# Chlorocebus sabaeus ATP6AP2 (ATPase H+ transporting accessory protein 2)

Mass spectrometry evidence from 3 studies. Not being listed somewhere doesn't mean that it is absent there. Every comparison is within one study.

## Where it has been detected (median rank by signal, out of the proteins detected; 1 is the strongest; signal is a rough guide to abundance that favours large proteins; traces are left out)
- COS-7 cells; no. 2200 of 7900 (1 study)
- Vero E6 cells (Chlorocebus sabaeus with Severe acute respiratory syndrome coronavirus 2); no. 3500 of 5300 (2 studies, 2900 to 4100)
- Vero E6 cells; no. 3900 of 6100 (1 study)